TAGLN, Transgelin in Gallus gallus [P19966]

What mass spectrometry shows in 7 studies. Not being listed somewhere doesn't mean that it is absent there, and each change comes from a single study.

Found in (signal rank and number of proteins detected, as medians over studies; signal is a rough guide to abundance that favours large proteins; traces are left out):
* embryonic fibroblasts	no. 70 of 2300 (1 study)
* DF-1 cells (Gallus gallus with Infectious bursal disease virus)	no. 120 of 2900 (1 study)
* DF-1 cells	no. 150 of 2800 (1 study)
* bursa of Fabricius (Gallus gallus with Reticuloendotheliosis virus)	no. 350 of 5600 (1 study)
* liver	no. 740 of 5300 (1 study)
* breast muscle	no. 430 of 840 (2 studies, 170 to 690)
* brain	no. 3900 of 6300 (1 study)